# LOC101829167 – Cystatin-C-like in Mesocricetus auratus

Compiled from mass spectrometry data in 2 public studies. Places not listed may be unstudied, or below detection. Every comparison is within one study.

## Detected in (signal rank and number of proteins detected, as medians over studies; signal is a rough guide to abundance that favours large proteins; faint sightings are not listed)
• inferior colliculus | no. 2000 of 5000 (1 study)
• BHK-21 cells | no. 3000 of 7000 (1 study)

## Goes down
• 4 °C cold exposure vs 37 °C — hamster BHK-21 fibroblast cells — 2.5-fold (n=4)